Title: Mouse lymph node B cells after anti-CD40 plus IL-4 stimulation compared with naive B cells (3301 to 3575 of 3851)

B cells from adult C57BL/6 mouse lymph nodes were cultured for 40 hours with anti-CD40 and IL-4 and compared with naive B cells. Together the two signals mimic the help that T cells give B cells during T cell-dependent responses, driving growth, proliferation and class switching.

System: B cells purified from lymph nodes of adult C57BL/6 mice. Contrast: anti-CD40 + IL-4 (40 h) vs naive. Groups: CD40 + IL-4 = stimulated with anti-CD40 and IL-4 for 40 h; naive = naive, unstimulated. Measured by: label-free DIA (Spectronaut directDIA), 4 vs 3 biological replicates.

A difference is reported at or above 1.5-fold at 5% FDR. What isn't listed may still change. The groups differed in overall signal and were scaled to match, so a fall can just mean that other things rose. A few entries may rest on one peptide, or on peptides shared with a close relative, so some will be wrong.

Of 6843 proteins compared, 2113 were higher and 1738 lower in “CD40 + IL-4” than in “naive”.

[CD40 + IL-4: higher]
Sec61a2, Protein transport protein Sec61 subunit alpha isoform 2 [Q9JLR1]  1.7-fold, 4/4 agree
Znfx1, NFX1-type zinc finger-containing protein 1 [Q8R151]  1.7-fold, 4/4 agree
Mrpl53, Large ribosomal subunit protein mL53 [Q9D1H8]  1.7-fold, 4/4 agree
Trmt1, tRNA (guanine(26)-N(2))-dimethyltransferase [Q3TX08]  1.7-fold, 4/4 agree
Nom1, Nucleolar MIF4G domain-containing protein 1 [Q3UFM5]  1.7-fold, 4/4 agree
Mkrn1, E3 ubiquitin-protein ligase makorin-1 [Q9QXP6]  1.7-fold, 4/4 agree
Paip1, Polyadenylate-binding protein-interacting protein 1 [Q8VE62]  1.7-fold, 4/4 agree
Psmg1, Proteasome assembly chaperone 1 [Q9JK23]  1.7-fold, 4/4 agree
Rfc3, Replication factor C subunit 3 [Q8R323]  1.7-fold, 4/4 agree
Git1, ARF GTPase-activating protein GIT1 [Q68FF6]  1.7-fold, 4/4 agree
Smyd5, Protein-lysine N-trimethyltransferase SMYD5 [Q3TYX3]  1.7-fold, 4/4 agree
Echdc1, Ethylmalonyl-CoA decarboxylase [Q9D9V3]  1.7-fold, 4/4 agree
Ssna1, Microtubule nucleation factor SSNA1 [Q9JJ94]  1.7-fold, 4/4 agree
Chmp7, Charged multivesicular body protein 7 [Q8R1T1]  1.7-fold, 4/4 agree
Eif4e, Eukaryotic translation initiation factor 4E [P63073]  1.7-fold, 4/4 agree
Usp9x, Ubiquitin carboxyl-terminal hydrolase 9X [P70398]  1.7-fold, 4/4 agree
Prmt1, Protein arginine N-methyltransferase 1 [Q9JIF0]  1.7-fold, 4/4 agree
Pop1, Q8Processing of 1, ribonuclease P/MRP family, (S. cerevisiae) [Q8K205]  1.7-fold, 4/4 agree
Lamtor5, Ragulator complex protein LAMTOR5 [Q9D1L9]  1.7-fold, 3/3 agree
Papolg, Poly(A) polymerase gamma [Q6PCL9]  1.7-fold, 4/4 agree
Nup58, Nucleoporin p58/p45 [Q8R332]  1.7-fold, 4/4 agree
Afg2a, ATPase family gene 2 protein homolog A [Q3UMC0]  1.7-fold, 4/4 agree
Chordc1, Cysteine and histidine-rich domain-containing protein 1 [Q9D1P4]  1.7-fold, 4/4 agree
Tsc22d2, TSC22 domain family protein 2 [E9Q7M2]  1.7-fold, 4/4 agree
Ankhd1, E9Ankyrin repeat and KH domain containing 1 [E9PUR0]  1.7-fold, 4/4 agree
Stat4, Signal transducer and activator of transcription 4 [P42228]  1.7-fold, 4/4 agree
Tmem123, Porimin [Q91Z22]  1.7-fold, 4/4 agree
Polr3d, DNA-directed RNA polymerase III subunit RPC4 [Q91WD1]  1.7-fold, 4/4 agree
Cdc37, Hsp90 co-chaperone Cdc37 [Q61081]  1.7-fold, 4/4 agree
Plbd2, Putative phospholipase B-like 2 [Q3TCN2]  1.7-fold, 4/4 agree
Mrpl40, Large ribosomal subunit protein mL40 [Q9Z2Q5]  1.7-fold, 4/4 agree
Rnf25, E3 ubiquitin-protein ligase RNF25 [Q9QZR0]  1.7-fold, 4/4 agree
Bckdk, Branched-chain alpha-ketoacid dehydrogenase kinase [O55028]  1.7-fold, 4/4 agree
Cct7, T-complex protein 1 subunit eta [P80313]  1.7-fold, 4/4 agree
Kdm2b, Lysine-specific demethylase 2B [Q6P1G2]  1.7-fold, 4/4 agree
Pwp1, Periodic tryptophan protein 1 homolog [Q99LL5]  1.7-fold, 4/4 agree
Ecpas, Proteasome adapter and scaffold protein ECM29 [Q6PDI5]  1.7-fold, 4/4 agree
Emc2, ER membrane protein complex subunit 2 [Q9CRD2]  1.7-fold, 4/4 agree
Anapc7, Anaphase-promoting complex subunit 7 [Q9WVM3]  1.7-fold, 4/4 agree
Hectd1, E3 ubiquitin-protein ligase HECTD1 [Q69ZR2]  1.7-fold, 4/4 agree
Ddx19a, ATP-dependent RNA helicase DDX19A [Q61655]  1.7-fold, 4/4 agree
Ubr2, E3 ubiquitin-protein ligase UBR2 [Q6WKZ8]  1.7-fold, 4/4 agree
Slc2a1, Solute carrier family 2, facilitated glucose transporter member 1 [P17809]  1.7-fold, 4/4 agree
Ahctf1, Protein ELYS [Q8CJF7]  1.7-fold, 4/4 agree
Nudcd3, NudC domain-containing protein 3 [Q8R1N4]  1.7-fold, 4/4 agree
Abhd6, Monoacylglycerol lipase ABHD6 [Q8R2Y0]  1.7-fold, 4/4 agree
Cyth4, Cytohesin-4 [Q80YW0]  1.7-fold, 4/4 agree
Scaf1, Splicing factor, arginine/serine-rich 19 [Q5U4C3]  1.7-fold, 4/4 agree
Rps6kb1, Ribosomal protein S6 kinase beta-1 [Q8BSK8]  1.7-fold, 4/4 agree
Pals2, Protein PALS2 [Q9JLB0]  1.7-fold, 4/4 agree
Ppp2r1b, Serine/threonine-protein phosphatase 2A 65 kDa regulatory subunit A beta isoform [Q7TNP2]  1.7-fold, 4/4 agree
Ptpn23, Tyrosine-protein phosphatase non-receptor type 23 [Q6PB44]  1.7-fold, 4/4 agree
H2-D1, H-2 class I histocompatibility antigen, D-B alpha chain [P01899]  1.7-fold, 4/4 agree
Arnt, Aryl hydrocarbon receptor nuclear translocator [P53762]  1.7-fold, 4/4 agree
Pop7, Ribonuclease P protein subunit p20 [Q9DCH2]  1.7-fold, 4/4 agree
Fam3c, Protein FAM3C [Q91VU0]  1.7-fold, 4/4 agree
Emc1, ER membrane protein complex subunit 1 [Q8C7X2]  1.7-fold, 4/4 agree
Coil, Coilin [Q5SU73]  1.7-fold, 4/4 agree
Nup43, Nucleoporin Nup43 [P59235]  1.7-fold, 4/4 agree
Pnpla6, Patatin-like phospholipase domain-containing protein 6 [Q3TRM4]  1.7-fold, 4/4 agree
Coa6, Cytochrome c oxidase assembly factor 6 homolog [Q8BGD8]  1.7-fold, 4/4 agree
Mcmbp, Mini-chromosome maintenance complex-binding protein [Q8R3C0]  1.7-fold, 4/4 agree
Rest, RE1-silencing transcription factor [Q8VIG1]  1.7-fold, 4/4 agree
Rwdd1, RWD domain-containing protein 1 [Q9CQK7]  1.7-fold, 4/4 agree
Sec63, Translocation protein SEC63 homolog [Q8VHE0]  1.7-fold, 4/4 agree
Eif2b3, B1Eukaryotic translation initiation factor 2B, subunit 3 [B1AUN2]  1.7-fold, 4/4 agree
Mtx1, Metaxin-1 [P47802]  1.7-fold, 4/4 agree
Pex16, Peroxisomal membrane protein PEX16 [Q91XC9]  1.7-fold, 4/4 agree
Rpl22, Large ribosomal subunit protein eL22 [P67984]  1.7-fold, 4/4 agree
Aatf, Protein AATF [Q9JKX4]  1.7-fold, 4/4 agree
Ddx3x, ATP-dependent RNA helicase DDX3X [Q62167]  1.7-fold, 4/4 agree
Pdia3, Protein disulfide-isomerase A3 [P27773]  1.7-fold, 4/4 agree
Gpsm1, G-protein-signaling modulator 1 [Q6IR34]  1.7-fold, 4/4 agree
Mrpl38, Large ribosomal subunit protein mL38 [Q8K2M0]  1.7-fold, 4/4 agree
Thumpd3, tRNA (guanine(6)-N(2))-methyltransferase THUMP3 [P97770]  1.7-fold, 4/4 agree
Uchl5, Ubiquitin carboxyl-terminal hydrolase isozyme L5 [Q9WUP7]  1.7-fold, 4/4 agree
Rbm38, RNA-binding protein 38 [Q62176]  1.7-fold, 4/4 agree
Epb41l2, Band 4.1-like protein 2 [O70318]  1.7-fold, 4/4 agree
Ctsb, Cathepsin B [P10605]  1.7-fold, 4/4 agree
Txnl1, Thioredoxin-like protein 1 [Q8CDN6]  1.7-fold, 4/4 agree
Manf, Mesencephalic astrocyte-derived neurotrophic factor [Q9CXI5]  1.7-fold, 4/4 agree
Ankzf1, tRNA endonuclease ANKZF1 [Q80UU1]  1.7-fold, 4/4 agree
Dnajb6, DnaJ homolog subfamily B member 6 [O54946]  1.7-fold, 4/4 agree
Tstd3, Thiosulfate sulfurtransferase/rhodanese-like domain-containing protein 3 [Q9D0B5]  1.7-fold, 4/4 agree
Baz2a, Bromodomain adjacent to zinc finger domain protein 2A [Q91YE5]  1.7-fold, 4/4 agree
Tlk1, Serine/threonine-protein kinase tousled-like 1 [Q8C0V0]  1.7-fold, 4/4 agree
Isca1, Iron-sulfur cluster assembly 1 homolog, mitochondrial [Q9D924]  1.7-fold, 4/4 agree
Top3a, DNA topoisomerase 3-alpha [O70157]  1.7-fold, 4/4 agree
Cct3, T-complex protein 1 subunit gamma [P80318]  1.7-fold, 4/4 agree
Eif6, Eukaryotic translation initiation factor 6 [O55135]  1.7-fold, 4/4 agree
Tmco1, Calcium load-activated calcium channel [Q921L3]  1.7-fold, 4/4 agree
Dis3l2, DIS3-like exonuclease 2 [Q8CI75]  1.7-fold, 4/4 agree
Usp47, Ubiquitin carboxyl-terminal hydrolase 47 [Q8BY87]  1.7-fold, 4/4 agree
Ppp4r3b, Serine/threonine-protein phosphatase 4 regulatory subunit 3B [Q922R5]  1.7-fold, 4/4 agree
Med1, Mediator of RNA polymerase II transcription subunit 1 [Q925J9]  1.7-fold, 4/4 agree
Smg7, Nonsense-mediated mRNA decay factor SMG7 [Q5RJH6]  1.7-fold, 4/4 agree
Syvn1, E3 ubiquitin-protein ligase synoviolin [Q9DBY1]  1.7-fold, 4/4 agree
Zdhhc3, Palmitoyltransferase ZDHHC3 [Q8R173]  1.7-fold, 4/4 agree
Tmem87a, Transmembrane protein 87A [Q8BXN9]  1.7-fold, 4/4 agree
Ttc1, Tetratricopeptide repeat protein 1 [Q91Z38]  1.7-fold, 4/4 agree
Dynll1, Dynein light chain 1, cytoplasmic [P63168]  1.7-fold, 4/4 agree
Setd2, Histone-lysine N-methyltransferase SETD2 [E9Q5F9]  1.7-fold, 4/4 agree
Rpl11, Large ribosomal subunit protein uL5 [Q9CXW4]  1.7-fold, 4/4 agree
Cfdp1, Craniofacial development protein 1 [O88271]  1.7-fold, 4/4 agree
Parp14, Protein mono-ADP-ribosyltransferase PARP14 [Q2EMV9]  1.7-fold, 4/4 agree
Mkrn2, E3 ubiquitin-protein ligase makorin-2 [Q9ERV1]  1.7-fold, 4/4 agree
Ly9, T-lymphocyte surface antigen Ly-9 [Q01965]  1.7-fold, 4/4 agree
Mrps27, Small ribosomal subunit protein mS27 [Q8BK72]  1.7-fold, 4/4 agree
Mpc2, Mitochondrial pyruvate carrier 2 [Q9D023]  1.7-fold, 4/4 agree
Nol10, Nucleolar protein 10 [Q5RJG1]  1.7-fold, 4/4 agree
Zdhhc17, Palmitoyltransferase ZDHHC17 [Q80TN5]  1.7-fold, 4/4 agree
Pold3, DNA polymerase delta subunit 3 [Q9EQ28]  1.6-fold, 4/4 agree
Aprt, Adenine phosphoribosyltransferase [P08030]  1.6-fold, 4/4 agree
Eif4b, Eukaryotic translation initiation factor 4B [Q8BGD9]  1.6-fold, 4/4 agree
Mrpl43, Large ribosomal subunit protein mL43 [Q99N89]  1.6-fold, 4/4 agree
Chd1, Chromodomain-helicase-DNA-binding protein 1 [P40201]  1.6-fold, 4/4 agree
Klhl6, Kelch-like protein 6 [Q6V595]  1.6-fold, 4/4 agree
Ubr4, E3 ubiquitin-protein ligase UBR4 [A2AN08]  1.6-fold, 4/4 agree
Rps12, Small ribosomal subunit protein eS12 [P63323]  1.6-fold, 4/4 agree
Trim12a, Tripartite motif-containing protein 12A [Q99PQ1]  1.6-fold, 4/4 agree
Plekha2, Pleckstrin homology domain-containing family A member 2 [Q9ERS5]  1.6-fold, 4/4 agree
Tlk2, Serine/threonine-protein kinase tousled-like 2 [O55047]  1.6-fold, 4/4 agree
Mrps16, Small ribosomal subunit protein bS16m [Q9CPX7]  1.6-fold, 4/4 agree
Elp1, Elongator complex protein 1 [Q7TT37]  1.6-fold, 4/4 agree
Selenoi, Ethanolaminephosphotransferase 1 [Q80TA1]  1.6-fold, 4/4 agree
Nacc1, Nucleus accumbens-associated protein 1 [Q7TSZ8]  1.6-fold, 4/4 agree
Gbp6, Guanylate-binding protein 6 [A0A0G2JDV3]  1.6-fold, 4/4 agree
Rars1, Arginine--tRNA ligase, cytoplasmic [Q9D0I9]  1.6-fold, 4/4 agree
C1qbp, Complement component 1 Q subcomponent-binding protein, mitochondrial [O35658]  1.6-fold, 4/4 agree
Cc2d1a, Coiled-coil and C2 domain-containing protein 1A [Q8K1A6]  1.6-fold, 4/4 agree
Ubfd1, Ubiquitin domain-containing protein UBFD1 [Q78JW9]  1.6-fold, 4/4 agree
Haus5, HAUS augmin-like complex subunit 5 [Q9D786]  1.6-fold, 4/4 agree
Foxred1, FAD-dependent oxidoreductase domain-containing protein 1 [Q3TQB2]  1.6-fold, 4/4 agree
Slc4a2, Anion exchange protein 2 [P13808]  1.6-fold, 4/4 agree
Ube2j1, Ubiquitin-conjugating enzyme E2 J1 [Q9JJZ4]  1.6-fold, 4/4 agree
Nme2, Nucleoside diphosphate kinase B [Q01768]  1.6-fold, 4/4 agree
Fbxo38, F-box only protein 38 [Q8BMI0]  1.6-fold, 4/4 agree
Rbm34, RNA-binding protein 34 [Q8C5L7]  1.6-fold, 4/4 agree

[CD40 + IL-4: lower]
Hmox2, Heme oxygenase 2 [O70252]  1.6-fold, 4/4 agree
Q80X32, UPF0461 protein C5orf24 homolog  1.6-fold, 4/4 agree
Acox3, Peroxisomal acyl-coenzyme A oxidase 3 [Q9EPL9]  1.6-fold, 4/4 agree
Vps33b, Vacuolar protein sorting-associated protein 33B [P59016]  1.6-fold, 4/4 agree
Brd3, Bromodomain-containing protein 3 [Q8K2F0]  1.6-fold, 4/4 agree
Sarnp, SAP domain-containing ribonucleoprotein [Q9D1J3]  1.6-fold, 4/4 agree
Ercc1, DNA excision repair protein ERCC-1 [P07903]  1.6-fold, 4/4 agree
Foxp1, Forkhead box protein P1 [P58462]  1.6-fold, 4/4 agree
Ipo13, Importin-13 [Q8K0C1]  1.6-fold, 4/4 agree
Vps37a, Vacuolar protein sorting-associated protein 37A [Q8CHS8]  1.6-fold, 4/4 agree
Wdr7, WD repeat-containing protein 7 [Q920I9]  1.6-fold, 4/4 agree
Gga2, ADP-ribosylation factor-binding protein GGA2 [Q6P5E6]  1.6-fold, 4/4 agree
Pkn1, Serine/threonine-protein kinase N1 [P70268]  1.6-fold, 4/4 agree
Vps72, Vacuolar protein sorting-associated protein 72 homolog [Q62481]  1.6-fold, 4/4 agree
Slk, STE20-like serine/threonine-protein kinase [O54988]  1.6-fold, 4/4 agree
Trappc13, Trafficking protein particle complex subunit 13 [Q3TIR1]  1.6-fold, 4/4 agree
Api5, Apoptosis inhibitor 5 [O35841]  1.6-fold, 4/4 agree
Rflnb, Refilin-B [Q5SVD0]  1.6-fold, 4/4 agree
Oas3, 2'-5'-oligoadenylate synthase 3 [Q8VI93]  1.6-fold, 4/4 agree
Rasgrp3, Q69MKIAA0846 protein [Q6NZH9]  1.6-fold, 4/4 agree
Prp4k, Serine/threonine-protein kinase PRP4 homolog [Q61136]  1.6-fold, 4/4 agree
Slc25a53, A2Solute carrier family 25, member 53 [A2AF28]  1.6-fold, 4/4 agree
St14, Suppressor of tumorigenicity 14 protein homolog [P56677]  1.6-fold, 4/4 agree
Zzef1, Zinc finger ZZ-type and EF-hand domain-containing protein 1 [Q5SSH7]  1.6-fold, 4/4 agree
Xpo7, Exportin-7 [Q9EPK7]  1.6-fold, 4/4 agree
Ciao3, Cytosolic iron-sulfur assembly component 3 [Q7TMW6]  1.6-fold, 4/4 agree
Mettl23, Histone-arginine methyltransferase METTL23 [A2AA28]  1.6-fold, 4/4 agree
Nckap1l, Nck-associated protein 1-like [Q8K1X4]  1.6-fold, 4/4 agree
Rnmt, mRNA cap guanine-N(7) methyltransferase [Q9D0L8]  1.6-fold, 4/4 agree
Uqcrh, Cytochrome b-c1 complex subunit 6, mitochondrial [P99028]  1.6-fold, 4/4 agree
Zfyve27, Protrudin [Q3TXX3]  1.6-fold, 3/3 agree
Pde6d, Retinal rod rhodopsin-sensitive cGMP 3',5'-cyclic phosphodiesterase subunit delta [O55057]  1.6-fold, 4/4 agree
Rpp40, Ribonuclease P protein subunit p40 [Q8R1F9]  1.6-fold, 4/4 agree
Sin3b, Paired amphipathic helix protein Sin3b [Q62141]  1.6-fold, 4/4 agree
Nudt14, Uridine diphosphate glucose pyrophosphatase NUDT14 [Q9D142]  1.6-fold, 4/4 agree
Inpp5k, Inositol polyphosphate 5-phosphatase K [Q8C5L6]  1.6-fold, 4/4 agree
Osbpl7, A2Oxysterol-binding protein [A2A716]  1.6-fold, 4/4 agree
Phc3, Polyhomeotic-like protein 3 [Q8CHP6]  1.6-fold, 4/4 agree
Srsf10, Serine/arginine-rich splicing factor 10 [Q9R0U0]  1.6-fold, 4/4 agree
Etfdh, Electron transfer flavoprotein-ubiquinone oxidoreductase, mitochondrial [Q921G7]  1.6-fold, 4/4 agree
Ctu1, Cytoplasmic tRNA 2-thiolation protein 1 [Q99J10]  1.6-fold, 4/4 agree
Acap2, Arf-GAP with coiled-coil, ANK repeat and PH domain-containing protein 2 [Q6ZQK5]  1.6-fold, 4/4 agree
Gpkow, G-patch domain and KOW motifs-containing protein [Q56A08]  1.6-fold, 4/4 agree
Kpna1, Importin subunit alpha-5 [Q60960]  1.6-fold, 4/4 agree
Rcc1, Regulator of chromosome condensation [Q8VE37]  1.6-fold, 4/4 agree
Cript, Cysteine-rich PDZ-binding protein [O70333]  1.6-fold, 4/4 agree
Nfatc2, Nuclear factor of activated T-cells, cytoplasmic 2 [Q60591]  1.6-fold, 4/4 agree
Pebp1, Phosphatidylethanolamine-binding protein 1 [P70296]  1.6-fold, 4/4 agree
Dipk1a, Divergent protein kinase domain 1A [Q9D6I7]  1.6-fold, 4/4 agree
Unc119b, Protein unc-119 homolog B [Q8C4B4]  1.6-fold, 4/4 agree
Kdm2a, Lysine-specific demethylase 2A [P59997]  1.6-fold, 4/4 agree
Pgrmc2, Membrane-associated progesterone receptor component 2 [Q80UU9]  1.6-fold, 4/4 agree
Lrrfip2, Leucine-rich repeat flightless-interacting protein 2 [Q91WK0]  1.6-fold, 4/4 agree
Ppm1b, Protein phosphatase 1B [P36993]  1.6-fold, 4/4 agree
Ino80c, INO80 complex subunit C [Q8BHA0]  1.6-fold, 4/4 agree
Eea1, Early endosome antigen 1 [Q8BL66]  1.6-fold, 4/4 agree
Vav1, Proto-oncogene vav [P27870]  1.6-fold, 4/4 agree
Brpf1, Peregrin [B2RRD7]  1.6-fold, 4/4 agree
Actg1, Actin, cytoplasmic 2 [P63260]  1.6-fold, 4/4 agree
Slc12a9, Solute carrier family 12 member 9 [Q99MR3]  1.6-fold, 4/4 agree
Tmx1, Thioredoxin-related transmembrane protein 1 [Q8VBT0]  1.6-fold, 4/4 agree
Paxbp1, PAX3- and PAX7-binding protein 1 [P58501]  1.6-fold, 4/4 agree
Lsm7, U6 snRNA-associated Sm-like protein LSm7 [Q9CQQ8]  1.6-fold, 4/4 agree
Dhx40, Probable ATP-dependent RNA helicase DHX40 [Q6PE54]  1.6-fold, 4/4 agree
Cs, Citrate synthase, mitochondrial [Q9CZU6]  1.6-fold, 4/4 agree
Terf2ip, Telomeric repeat-binding factor 2-interacting protein 1 [Q91VL8]  1.6-fold, 4/4 agree
Polr2g, DNA-directed RNA polymerase II subunit RPB7 [P62488]  1.6-fold, 4/4 agree
Washc3, WASH complex subunit 3 [Q9CR27]  1.6-fold, 4/4 agree
Wdr82, WD repeat-containing protein 82 [Q8BFQ4]  1.6-fold, 4/4 agree
Dnaja3, DnaJ homolog subfamily A member 3, mitochondrial [Q99M87]  1.6-fold, 4/4 agree
Srsf1, Serine/arginine-rich splicing factor 1 [Q6PDM2]  1.6-fold, 4/4 agree
Sf3b6, Splicing factor 3B subunit 6 [P59708]  1.6-fold, 4/4 agree
Smc5, Structural maintenance of chromosomes protein 5 [Q8CG46]  1.6-fold, 4/4 agree
Mau2, MAU2 chromatid cohesion factor homolog [Q9D2X5]  1.6-fold, 4/4 agree
Ndufa6, NADH dehydrogenase [ubiquinone] 1 alpha subcomplex subunit 6 [Q9CQZ5]  1.6-fold, 4/4 agree
Lpcat1, Lysophosphatidylcholine acyltransferase 1 [Q3TFD2]  1.6-fold, 4/4 agree
Slc4a1ap, E9Solute carrier family 4 (anion exchanger), member 1, adaptor protein [E9PX68]  1.6-fold, 4/4 agree
Man2c1, Alpha-mannosidase 2C1 [Q91W89]  1.6-fold, 4/4 agree
Rbbp5, Retinoblastoma-binding protein 5 [Q8BX09]  1.6-fold, 4/4 agree
Polg2, DNA polymerase subunit gamma-2 [Q9QZM2]  1.6-fold, 3/3 agree
Ncf2, Neutrophil cytosol factor 2 [O70145]  1.6-fold, 4/4 agree
Pax5, Paired box protein Pax-5 [Q02650]  1.6-fold, 4/4 agree
Ankrd10, Ankyrin repeat domain-containing protein 10 [Q99LW0]  1.6-fold, 4/4 agree
Zmynd8, A2Zinc finger, MYND-type containing 8 [A2A483]  1.6-fold, 4/4 agree
Atg7, Ubiquitin-like modifier-activating enzyme ATG7 [Q9D906]  1.6-fold, 4/4 agree
Sars2, Serine--tRNA ligase, mitochondrial [Q9JJL8]  1.6-fold, 4/4 agree
Aspscr1, Tether containing UBX domain for GLUT4 [Q8VBT9]  1.6-fold, 4/4 agree
Q9CRC3, UPF0235 protein C15orf40 homolog  1.6-fold, 4/4 agree
Plpp6, Polyisoprenoid diphosphate/phosphate phosphohydrolase PLPP6 [Q9D4F2]  1.6-fold, 4/4 agree
Pogz, Pogo transposable element with ZNF domain [Q8BZH4]  1.6-fold, 4/4 agree
Actr1a, Alpha-centractin [P61164]  1.6-fold, 4/4 agree
Ndufs8, NADH dehydrogenase [ubiquinone] iron-sulfur protein 8, mitochondrial [Q8K3J1]  1.6-fold, 4/4 agree
Sh3bp2, SH3 domain-binding protein 2 [Q06649]  1.6-fold, 4/4 agree
Map4k1, Mitogen-activated protein kinase kinase kinase kinase 1 [P70218]  1.6-fold, 4/4 agree
Akr1b10, G5Aldo-keto reductase family 1, member B10 (aldose reductase) [G5E895]  1.6-fold, 4/4 agree
Akt2, RAC-beta serine/threonine-protein kinase [Q60823]  1.6-fold, 4/4 agree
Psip1, PC4 and SFRS1-interacting protein [Q99JF8]  1.6-fold, 4/4 agree
Slc25a20, Mitochondrial carnitine/acylcarnitine carrier protein [Q9Z2Z6]  1.6-fold, 4/4 agree
Capn2, Calpain-2 catalytic subunit [O08529]  1.6-fold, 4/4 agree
Pym1, Partner of Y14 and mago [Q8CHP5]  1.6-fold, 4/4 agree
Slc9a6, Sodium/hydrogen exchanger 6 [A1L3P4]  1.6-fold, 4/4 agree
Hsf1, Heat shock factor protein 1 [P38532]  1.6-fold, 4/4 agree
Casp1, Caspase-1 [P29452]  1.6-fold, 4/4 agree
Tomm70, Mitochondrial import receptor subunit TOM70 [Q9CZW5]  1.6-fold, 4/4 agree
Usp24, Ubiquitin carboxyl-terminal hydrolase 24 [B1AY13]  1.6-fold, 4/4 agree
Sbf1, Myotubularin-related protein 5 [Q6ZPE2]  1.6-fold, 4/4 agree
Mtfr1l, Mitochondrial fission regulator 1-like [Q9CWE0]  1.6-fold, 4/4 agree
Rnf14, E3 ubiquitin-protein ligase RNF14 [Q9JI90]  1.6-fold, 4/4 agree
Arhgef6, Rho guanine nucleotide exchange factor 6 [Q8K4I3]  1.6-fold, 4/4 agree
Gps2, G protein pathway suppressor 2 [Q921N8]  1.6-fold, 4/4 agree
Nceh1, Neutral cholesterol ester hydrolase 1 [Q8BLF1]  1.6-fold, 4/4 agree
Atp11c, Phospholipid-transporting ATPase 11C [Q9QZW0]  1.6-fold, 4/4 agree
Hcfc2, Host cell factor 2 [Q9D968]  1.6-fold, 4/4 agree
Gnpda1, Glucosamine-6-phosphate deaminase 1 [O88958]  1.6-fold, 4/4 agree
Vac14, Protein VAC14 homolog [Q80WQ2]  1.6-fold, 4/4 agree
Znf451, E3 SUMO-protein ligase ZNF451 [Q8C0P7]  1.6-fold, 4/4 agree
Adap1, E9ArfGAP with dual PH domains 1 [E9PY16]  1.6-fold, 4/4 agree
Rad21, Double-strand-break repair protein rad21 homolog [Q61550]  1.6-fold, 4/4 agree
Pptc7, Protein phosphatase PTC7 homolog [Q6NVE9]  1.6-fold, 4/4 agree
Adpgk, ADP-dependent glucokinase [Q8VDL4]  1.6-fold, 4/4 agree
Tpm3, Tropomyosin alpha-3 chain [P21107]  1.6-fold, 4/4 agree
Cstf1, Cleavage stimulation factor subunit 1 [Q99LC2]  1.6-fold, 4/4 agree
Taf5, Transcription initiation factor TFIID subunit 5 [Q8C092]  1.6-fold, 4/4 agree
Mtmr9, Myotubularin-related protein 9 [Q9Z2D0]  1.5-fold, 4/4 agree
Rab24, Ras-related protein Rab-24 [P35290]  1.5-fold, 4/4 agree
Cdk5, Cyclin-dependent kinase 5 [P49615]  1.5-fold, 4/4 agree
Mtnd4, NADH-ubiquinone oxidoreductase chain 4 [P03911]  1.5-fold, 4/4 agree
Agk, Acylglycerol kinase, mitochondrial [Q9ESW4]  1.5-fold, 4/4 agree
Spag9, C-Jun-amino-terminal kinase-interacting protein 4 [Q58A65]  1.5-fold, 4/4 agree
Ubap1, Ubiquitin-associated protein 1 [Q8BH48]  1.5-fold, 4/4 agree
Ap1b1, AP-1 complex subunit beta-1 [O35643]  1.5-fold, 4/4 agree
Uba1, Ubiquitin-like modifier-activating enzyme 1 [Q02053]  1.5-fold, 4/4 agree
Apaf1, Apoptotic protease-activating factor 1 [O88879]  1.5-fold, 4/4 agree
Rab33b, Ras-related protein Rab-33B [O35963]  1.5-fold, 4/4 agree
Pcbd2, Pterin-4-alpha-carbinolamine dehydratase 2 [Q9CZL5]  1.5-fold, 4/4 agree
Rragc, Ras-related GTP-binding protein C [Q99K70]  1.5-fold, 4/4 agree
Evl, Ena/VASP-like protein [P70429]  1.5-fold, 4/4 agree